== rpsM (Small ribosomal subunit protein uS13) in Mycobacterium tuberculosis ==

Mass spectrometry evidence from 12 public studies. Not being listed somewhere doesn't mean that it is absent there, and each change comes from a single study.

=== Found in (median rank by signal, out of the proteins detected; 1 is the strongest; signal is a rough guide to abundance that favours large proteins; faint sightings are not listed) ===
- cultured cells  no. 180 of 2000 (11 studies, middle half 110 to 350)

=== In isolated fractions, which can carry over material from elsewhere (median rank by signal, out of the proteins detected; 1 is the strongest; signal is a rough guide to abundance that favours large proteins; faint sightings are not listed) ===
- cultured cells, inner membrane domain  no. 39 of 570 (1 study)

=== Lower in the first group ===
- cell lysate of Mycobacterium tuberculosis clinical isolate S169 cultures | acid stress pH 4.5 vs pH 6.5 | 1.7× (n=3)